# Os12g0555200 Os12g0555200 protein, Oryza sativa

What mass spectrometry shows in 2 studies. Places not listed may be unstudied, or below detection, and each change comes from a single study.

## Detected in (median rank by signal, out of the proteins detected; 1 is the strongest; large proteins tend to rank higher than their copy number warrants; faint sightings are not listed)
- seedling  #130 of 4200 (1 study)
- seed  #2600 of 6000 (1 study)

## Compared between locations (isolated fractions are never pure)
- Oryza sativa; seed vs leaf: 12x lower (n=3)